Tibialis anterior muscle proteome of Mustn1 knockout versus wild-type female mice

Mustn1 is a microprotein secreted by smooth muscle cells, including those of muscle arterioles, and is implicated in shaping skeletal muscle extracellular matrix. Tibialis anterior muscles from 3-month-old female whole-body Mustn1 knockout mice and wild-type littermates were compared by label-free data-independent mass spectrometry, each sample injected several times.

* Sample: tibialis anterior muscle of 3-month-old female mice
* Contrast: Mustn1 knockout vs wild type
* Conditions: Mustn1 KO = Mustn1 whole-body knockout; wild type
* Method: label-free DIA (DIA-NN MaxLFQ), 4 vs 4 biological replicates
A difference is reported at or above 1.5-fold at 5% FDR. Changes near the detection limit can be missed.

Of 1973 proteins tested, none was higher and 1 lower in “Mustn1 KO” than in “wild type”.

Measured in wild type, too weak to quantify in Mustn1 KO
* Musculoskeletal embryonic nuclear protein 1 (Mustn1): 4/4 replicates

Mustn1 was detected in wild-type muscle but not in knockout muscle, confirming loss of the protein. In this muscle it is expected to come largely from arteriolar smooth muscle rather than from the muscle fibres.